DND1 – Dead end protein homolog 1, Homo sapiens

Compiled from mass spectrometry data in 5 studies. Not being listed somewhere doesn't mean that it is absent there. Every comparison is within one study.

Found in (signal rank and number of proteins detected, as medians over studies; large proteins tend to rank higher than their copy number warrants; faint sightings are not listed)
  testis: #1300 of 2000 (1 study)
  2102Ep cells: #2000 of 3200 (1 study)
  ChiPS4 cells: #2300 of 3900 (1 study)
  embryonic stem cells: #4400 of 7200 (1 study)
  trophectoderm-like cells: #4800 of 8600 (1 study)

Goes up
  DAP5 shRNA knockdown vs non-targeting shRNA — human H9 embryonic stem cells grown on Matrigel after passage on mouse feeder fibroblasts — 19× (n=4)

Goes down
  2% DMSO vs N2B27 medium without DMSO — human naive pluripotent stem cells differentiated in 2D culture toward trophectoderm — 4.6×

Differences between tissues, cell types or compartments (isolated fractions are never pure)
  embryonal carcinoma cells vs foreskin fibroblasts — Homo sapiens — quantified only in EC cells (n=3)